FHL2 Four and a half LIM domains 2 in Gallus gallus

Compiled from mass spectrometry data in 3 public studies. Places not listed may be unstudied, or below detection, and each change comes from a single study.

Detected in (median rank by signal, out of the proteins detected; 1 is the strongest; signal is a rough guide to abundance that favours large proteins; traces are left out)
brain | rank 1800 of 6300 (1 study)
bursa of Fabricius (Gallus gallus with Reticuloendotheliosis virus) | rank 2900 of 5600 (1 study)
chondrogenic micromass culture | rank 3800 of 5900 (1 study)